Chlorocebus sabaeus IGBP1 (Immunoglobulin binding protein 1)

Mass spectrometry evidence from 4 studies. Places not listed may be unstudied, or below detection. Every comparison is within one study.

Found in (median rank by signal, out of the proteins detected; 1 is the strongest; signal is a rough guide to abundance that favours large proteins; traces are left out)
• COS-7 cells: no. 2100 of 7900 (1 study)
• Vero E6 cells: no. 2200 of 5100 (2 studies, 1500 to 2900)
• Vero E6 cells (Chlorocebus sabaeus with Severe acute respiratory syndrome coronavirus 2): no. 2500 of 4400 (3 studies, 1900 to 2800)